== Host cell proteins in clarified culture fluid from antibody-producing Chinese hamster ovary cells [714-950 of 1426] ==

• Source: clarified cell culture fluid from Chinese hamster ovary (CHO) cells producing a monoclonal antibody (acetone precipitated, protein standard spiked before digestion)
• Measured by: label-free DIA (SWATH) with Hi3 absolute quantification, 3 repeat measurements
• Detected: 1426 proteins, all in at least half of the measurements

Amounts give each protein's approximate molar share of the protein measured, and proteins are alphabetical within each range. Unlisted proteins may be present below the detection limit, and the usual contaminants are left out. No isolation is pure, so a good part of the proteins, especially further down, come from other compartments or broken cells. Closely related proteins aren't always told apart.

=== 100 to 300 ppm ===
• Abhd14b (Putative protein-lysine deacylase ABHD14B) [G3H894]
• Actr3 (Actin-related protein 3) [G3GZE6]
• Adpgk (ADP-dependent glucokinase) [G3HEJ5]
• APE (DNA repair nuclease/redox regulator APEX1) [Q9Z2J2]
• Apeh (Acylamino-acid-releasing enzyme) [G3H8F2]
• Arpc1b (Actin-related protein 2/3 complex subunit) [G3I390]
• Bccip (BRCA2 and CDKN1A-interacting protein) [G3IGN7]
• Bola2b (BolA-like protein 2) [G3I4G8]
• C1qtnf5 (C1q and tumor necrosis factor related protein 5) [G3IID2]
• Cd109 (CD109 antigen) [G3HH37]
• Cdnf (Cerebral dopamine neurotrophic factor) [G3GVR5]
• Chid1 (Chitinase domain-containing protein 1) [G3I3H9]
• Clns1a (Methylosome subunit pICln) [G3I5E0]
• Cnpy2 (Canopy FGF signaling regulator 2) [G3HRP2]
• Cnrip1 (CB1 cannabinoid receptor-interacting protein 1) [G3HEF9]
• Crkl (Crk-like protein) [G3HFZ9]
• Cse1l (Exportin-2) [G3HES3]
• Cul5 (Cullin-5) [G3I0C6]
• Ddx17 (RNA helicase) [G3IJD1]
• Ddx3x (RNA helicase) [G3GSH5]
• Ddx6 (Probable ATP-dependent RNA helicase DDX6) [G3I5T3]
• Dtd2 (D-aminoacyl-tRNA deacylase 2) [G3IJD6]
• Ehd3 (EH domain-containing protein 3) [G3I4G0]
• EIF3F (Eukaryotic translation initiation factor 3 subunit F) [G3I638]
• EIF3L (Eukaryotic translation initiation factor 3 subunit L) [G3I505]
• Enoph1 (Enolase-phosphatase E1) [G3I784]
• Erap1 (Aminopeptidase) [G3H748]
• Extl2 (Exostosin-like 2) [G3ID62]
• Fam107b (Protein FAM107B) [G3GVR4]
• Fkbp10 (peptidylprolyl isomerase) [G3HLV1]
• Flrt3 (Leucine-rich repeat transmembrane protein FLRT3) [G3HX58]
• Gabarapl2 (Gamma-aminobutyric acid receptor-associated protein-like 2) [G3I4N5]
• Get3 (ATPase Asna1) [G3HCW3]
• H671_1g2776 (Sialidase-1) [G3HZE3]
• H671_2g6371 (GDP-L-fucose synthase) [G3IKW4]
• H671_3g10061 (Vacuolar protein sorting-associated protein 35) [G3I8H3]
• H671_4g12767 (Vacuolar protein sorting-associated protein 29) [G3H2A5]
• H671_5g15186 (Acidic leucine-rich nuclear phosphoprotein 32 family member) [G3GUD8]
• H671_8g19416 (Serine-threonine kinase receptor-associated protein) [G3H9Z4]
• Hexa (Beta-hexosaminidase) [G3H3P8]
• Hnrnph2 (Heterogeneous nuclear ribonucleoprotein H2) [G3H605]
• Hnrnpr (Heterogeneous nuclear ribonucleoprotein Q) [G3HIP2]
• HP1 alpha (Chromobox 5) [Q6E6J6]
• I79_000047 (Protein enabled-like) [G3GRA4]
• I79_000115 (Ras GTPase-activating protein-binding protein 1) [G3GRG9]
• I79_000124 (Tropomodulin-3) [G3GRH9]
• I79_000157 (HECT-type E3 ubiquitin transferase) [G3GRK8]
• I79_000387 (Muscleblind-like protein 2) [G3GS74]
• I79_000564 (Sushi repeat-containing protein SRPX) [G3GSF3]
• I79_000633 (UBX domain-containing protein 7) [G3GSL6]
• I79_001324 (NHL repeat-containing protein 1) [G3GUG5]
• I79_001396 (Chromodomain-helicase-DNA-binding protein 4) [G3GUN0]
• I79_001722 (Serine hydroxymethyltransferase) [G3GVI3]
• I79_001865 (Protein transport protein SEC23) [G3GVW1]
• I79_001874 (Sorting nexin-5) [G3GVW9]
• I79_002244 (Nucleoprotein TPR) [G3GWV9]
• I79_002584 (protein-serine/threonine phosphatase) [G3GXU1]
• I79_002686 (Cleavage and polyadenylation specificity factor subunit 6) [G3GY31]
• I79_003540 (N-alpha-acetyltransferase 50) [G3H065]
• I79_003809 (EH domain-containing protein 4) [G3H0Y9]
• I79_003856 (Translin) [G3H133]
• I79_003892 (PDZ and LIM domain protein 7) [G3H168]
• I79_004147 (Collagen alpha-1(XVI) chain) [G3H1W1]
• I79_004230 (GMP synthase (glutamine-hydrolyzing)) [G3H229]
• I79_004244 (protein-tyrosine-phosphatase) [G3H277]
• I79_004546 (BolA-like protein 1) [G3H2U4]
• I79_004826 (Aminopeptidase B) [G3H3H9]
• I79_004908 (Protein-L-isoaspartate(D-aspartate) O-methyltransferase) [G3H3S4]
• I79_005311 (Protein phosphatase 1 regulatory subunit 7) [G3H4U8]
• I79_005430 (Alpha-mannosidase) [G3H559]
• I79_005480 (U2 small nuclear ribonucleoprotein A) [G3H5A2]
• I79_005750 (Mitochondrial import inner membrane translocase subunit) [G3H601]
• I79_005760 (Serine/threonine-protein phosphatase) [G3H627]
• I79_005867 (dynamin GTPase) [G3H6B2]
• I79_005909 (Peptidyl-prolyl cis-trans isomerase) [G3H6F2]
• I79_005974 (Four and a half LIM domains protein 1) [G3H6K9]
• I79_006176 (Calpastatin) [G3H750]
• I79_006198 (Septin) [G3H771]
• I79_006250 (Glia maturation factor beta) [G3H7C1]
• I79_006358 (Adenylosuccinate synthetase) [G3H7M3]
• I79_006834 (Collagen alpha-1(VI) chain) [G3H8Y5]
• I79_007220 (NudC domain-containing protein 2) [G3H9Y7]
• I79_007296 (Plasminogen activator inhibitor 1) [G3HA54]
• I79_007550 (Eukaryotic translation initiation factor 3 subunit E) [G3HAU1]
• I79_008168 (Endophilin-A2) [G3HCF8]
• I79_008229 (Cdc42-interacting protein 4) [G3HCL8]
• I79_008315 (26S protease regulatory subunit 8) [G3HCU8]
• I79_008542 (Importin-4) [G3HDD8]
• I79_008833 (TIP41-like protein) [G3HE59]
• I79_009211 (Calponin) [G3HF56]
• I79_009233 (40S ribosomal protein S15) [G3HF77]
• I79_009307 (Putative hydroxypyruvate isomerase) [G3HFG7]
• I79_009500 (Mitogen-activated protein kinase 1) [G3HFY3]
• I79_009897 (Uncharacterized protein C20orf135-like) [G3HH02]
• I79_010043 (Leucine--tRNA ligase, cytoplasmic) [G3HHE3]
• I79_010044 (Leucyl-tRNA synthetase, cytoplasmic) [G3HHE4]
• I79_010294 (Bis(monoacylglycero)phosphate synthase CLN5) [G3HI29]
• I79_010746 (26S proteasome non-ATPase regulatory subunit 8) [G3HJA4]
• I79_010753 (Alpha-actinin-4) [G3HJB1]
• I79_010783 (Transcription elongation factor SPT5) [G3HJD9]
• I79_010920 (Spectrin beta chain, brain 1) [G3HJS1]
• I79_011124 (Sorting nexin-2) [G3HKA5]
• I79_011398 (60 kDa heat shock protein, mitochondrial) [G3HL13]
• I79_011612 (Glycylpeptide N-tetradecanoyltransferase 1) [G3HLM2]
• I79_011988 (Receptor-type tyrosine-protein phosphatase zeta) [G3HMM0]
• I79_012329 (Coiled-coil domain-containing protein 25) [G3HNJ1]
• I79_012334 (Large ribosomal subunit protein uL18) [G3HNJ6]
• I79_012389 (26S proteasome regulatory subunit 6B) [G3HNP6]
• I79_012511 (AP-1 complex subunit beta-1) [G3HP08]
• I79_012548 (Kinesin-like protein KIF15) [G3HP44]
• I79_012586 (Vesicle-trafficking protein SEC22b) [G3HP80]
• I79_012691 (beta-D-galactosyl-(1->3)-N-acetyl-beta-D-galactosaminide alpha-2,3-sialyltransferase) [G3HPH9]
• I79_012879 (S-adenosylmethionine synthase) [G3HPZ2]
• I79_013138 (H-2 class I histocompatibility antigen, D-D alpha chain) [G3HQN3]
• I79_013165 (ATP-binding cassette sub-family F member 1) [G3HQQ9]
• I79_013226 (40S ribosomal protein SA) [G3HQX0]
• I79_013360 (Bleomycin hydrolase) [G3HR96]
• I79_013417 (Polyadenylate-binding protein 2) [G3HRF0]
• I79_013434 (Endoplasmic reticulum resident protein ERp44) [G3HRG8]
• I79_013776 (Coatomer subunit beta) [G3HSE5]
• I79_013899 (mRNA cap guanine-N(7) methyltransferase) [G3HSQ5]
• I79_014098 (Cytoplasmic FMR1-interacting protein) [G3HT77]
• I79_014171 (RNA helicase) [G3HTE6]
• I79_014328 (Galactokinase) [G3HTU8]
• I79_014595 (Lysosomal Pro-X carboxypeptidase) [G3HUI4]
• I79_014850 (Poly [ADP-ribose] polymerase) [G3HV73]
• I79_014862 (Prefoldin subunit 3) [G3HV83]
• I79_015182 (Prolow-density lipoprotein receptor-related protein 1) [G3HW34]
• I79_015378 (Poly(U)-binding-splicing factor PUF60) [G3HWJ5]
• I79_015425 (FACT complex subunit) [G3HWP7]
• I79_015603 (Gelsolin) [G3HX84]
• I79_015729 (Small nuclear ribonucleoprotein G) [G3HXK5]
• I79_015847 (Protein kinase C and casein kinase substrate in neurons protein 2) [G3HXT3]
• I79_015859 (ATP-dependent DNA/RNA helicase DHX36) [G3HXU5]
• I79_015937 (Stromelysin-3) [G3HY12]
• I79_015996 (Serine/threonine-protein phosphatase 2A 55 kDa regulatory subunit B) [G3HY75]
• I79_016100 (DnaJ homolog subfamily B member 11) [G3HYG7]
• I79_016312 (Protein phosphatase 1 regulatory subunit) [G3HZ17]
• I79_016467 (Large proline-rich protein BAG6) [G3HZG6]
• I79_017129 (TRAF family member-associated NF-kappa-B activator) [G3I180]
• I79_017225 (DNA replication licensing factor MCM3) [G3I1H0]
• I79_017303 (Isochorismatase domain-containing protein 1) [G3I1P0]
• I79_017629 (Chromobox protein-like 6) [G3I2J3]
• I79_017691 (Annexin) [G3I2P8]
• I79_017697 (NEDD8-conjugating enzyme UBC12) [G3I2Q4]
• I79_017808 (26S proteasome non-ATPase regulatory subunit 2) [G3I308]
• I79_017809 (26S proteasome non-ATPase regulatory subunit 2) [G3I310]
• I79_017834 (3-hydroxyacyl-CoA dehydrogenase) [G3I334]
• I79_017912 (Nuclear mitotic apparatus protein 1) [G3I3A8]
• I79_018003 (40S ribosomal protein S25) [G3I3J5]
• I79_018121 (Oxygen-dependent coproporphyrinogen-III oxidase, mitochondrial) [G3I3V3]
• I79_018128 (Calponin) [G3I3W0]
• I79_018158 (Glutathione S-transferase) [G3I3Y7]
• I79_018369 (Major vault protein) [G3I4I9]
• I79_018639 (histidine--tRNA ligase) [G3I595]
• I79_018853 (AP complex subunit sigma) [G3I5U5]
• I79_018864 (Mitotic checkpoint protein BUB3) [G3I5V6]
• I79_019099 (Fermitin family-like 2) [G3I6H5]
• I79_019291 (AP-2 complex subunit alpha) [G3I710]
• I79_019310 (Myosin-14) [G3I729]
• I79_019425 (Apoptosis-associated speck-like protein containing a CARD) [G3I7D8]
• I79_019514 (Ataxin-2-like protein) [G3I7M1]
• I79_019626 (Liver carboxylesterase 4) [G3I7X5]
• I79_019890 (Sorting nexin-6) [G3I8L4]
• I79_020492 (Protein LZIC) [G3IA76]
• I79_021012 (DNA repair protein SWI5 homolog) [G3IBJ1]
• I79_021338 (COP9 signalosome complex subunit 5) [G3ICE3]
• I79_021856 (RNA helicase) [G3IDS3]
• I79_022278 (Peptidyl-prolyl cis-trans isomerase) [G3IEX3]
• I79_022517 (glutathione transferase) [G3IFJ4]
• I79_022534 (Amidophosphoribosyltransferase) [G3IFL1]
• I79_023113 (Apoptosis inhibitor 5) [G3IH34]
• I79_023237 (Leucine-rich repeat-containing protein 47) [G3IHE8]
• I79_023494 (Heterogeneous nuclear ribonucleoprotein U-like protein 2) [G3II33]
• I79_023514 (Oxysterol-binding protein) [G3II52]
• I79_023761 (Nucleosome assembly protein 1-like 4) [G3IIT5]
• I79_023778 (Ubiquitin domain-containing protein UBFD1) [G3IIV0]
• I79_023949 (Protein RCC2) [G3IJB6]
• I79_024462 (Osteopontin) [G3IKQ9]
• I79_024752 (26S proteasome non-ATPase regulatory subunit 3) [G3ILI6]
• I79_024765 (Actin-related protein 2) [G3ILJ8]
• I79_024950 (Collagen alpha-1(III) chain) [G3IM20]
• I79_025448 (26S proteasome non-ATPase regulatory subunit 13) [G3IND2]
• I79_025915 (Protein FAM49B) [G3IPK2]
• I79_026038 (26S proteasome regulatory subunit RPN3) [G3IPV6]
• Idi1 (Isopentenyl-diphosphate Delta-isomerase 1) [G3GR90]
• ilk (Scaffold protein ILK) [C0SSX9]
• Ipo7 (Importin-7) [G3I7Z8]
• Kpna2 (Importin subunit alpha) [G3HCT1]
• LDLR (Low-density lipoprotein receptor) [P35950]
• Lipa (Lipase) [G3HQY6]
• Lman2 (Lectin, mannose-binding 2) [G3H177]
• LOC100756430 (Copine-1) [G3HAR2]
• LOC100763261 (C-C motif chemokine) [G3GTT3]
• Loxl4 (Lysyl oxidase homolog 4) [G3GZY4]
• Lxn (Latexin) [G3I519]
• Mapre3 (Microtubule-associated protein RP/EB family member 3) [G3GXR7]
• Mcm2 (DNA replication licensing factor MCM2) [G3H7V9]
• Metap2 (Methionine aminopeptidase 2) [G3HBJ9]
• Mix23 (Protein MIX23) [G3HAJ9]
• Mmp12 (Macrophage metalloelastase) [G3GUV3]
• Mpi (Mannose-6-phosphate isomerase) [G3I837]
• Nck2 (Cytoplasmic protein) [G3H5P3]
• Nolc1 (Nucleolar and coiled-body phosphoprotein 1 isoform X1) [G3HXV5]
• Nrp1 (Neuropilin) [G3HZ57]
• Pafah1b1 (Platelet-activating factor acetylhydrolase IB subunit alpha) [G3HVB8]
• Pdap1 (28 kDa heat- and acid-stable phosphoprotein) [G3I388]
• Pef1 (Peflin) [G3H1W2]
• Pfkp (ATP-dependent 6-phosphofructokinase) [G3GR86]
• Pgm3 (Phosphoacetylglucosamine mutase) [G3GTC9]
• Pmm2 (Phosphomannomutase) [G3GVN0]
• POFUT1 (GDP-fucose protein O-fucosyltransferase 1) [P83337]
• Ppil1 (Peptidyl-prolyl cis-trans isomerase) [G3HKD0]
• Ppm1f (Protein phosphatase 1F) [G3HFY1]
• Prdx3 (Thioredoxin-dependent peroxide reductase, mitochondrial) [G3H7R4]
• Prps2 (Ribose-phosphate pyrophosphokinase 2) [G3I9Z3]
• Psmd12 (26S proteasome non-ATPase regulatory subunit 12) [G3HCS4]
• Psmd4 (26S proteasome non-ATPase regulatory subunit 4) [G3H2Z7]
• Psmd7 (26S proteasome non-ATPase regulatory subunit 7) [G3I018]
• Psmd9 (26S proteasome non-ATPase regulatory subunit 9) [G3H256]
• Rab14 (Ras-related protein Rab-14) [G3HX83]
• Rala (small monomeric GTPase) [G3GV75]
• Rcc1 (Regulator of chromosome condensation) [G3H1Y8]
• Rpa3 (Replication protein A 14 kDa subunit) [G3HJH9]
• Rps8 (40S ribosomal protein S8) [G3GYR9]
• Sf3a1 (Splicing factor 3A subunit 1) [G3I142]
• Sf3b3 (Splicing factor 3B subunit 3) [G3HAF4]
• Skic8 (Superkiller complex protein 8) [G3H0B9]
• Snrpb2 (U2 small nuclear ribonucleoprotein B) [G3HY27]
• SNRPD2 (Small nuclear ribonucleoprotein Sm D2) [G3HPF1]
• Srxn1 (Sulfiredoxin-1) [G3I8Z5]
• St14 (Suppressor of tumorigenicity 14 protein homolog) [G3GTX3]
• Swap70 (Switch-associated protein 70) [G3I801]
• Tgfbr2 (TGF-beta receptor type-2) [G3GV87]
• Tigar (Fructose-2,6-bisphosphatase TIGAR) [G3GUK0]
• Timm8b (Mitochondrial import inner membrane translocase subunit) [G3H2H8]
• Tkfc (Triokinase/FMN cyclase) [G3II70]